**Bordetella pertussis def2 – Peptide deformylase 2 [Q7VS88]**

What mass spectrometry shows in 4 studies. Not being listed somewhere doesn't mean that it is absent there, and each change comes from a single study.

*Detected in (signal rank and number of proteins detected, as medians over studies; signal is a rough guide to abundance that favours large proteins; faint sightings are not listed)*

cultured cells | #450 of 1500 (4 studies, 380 to 570)

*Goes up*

Bordetella pertussis Tohama I cultured in Steiner-Scholte medium; iron-depleted vs iron-replete medium, hfq mutant: 1.8× (n=4)
Bordetella pertussis Tohama I bacterial cells grown in Stainer-Scholte medium; JN1 rplN 5'-UTR mutant vs wild type: 1.9× (n=3)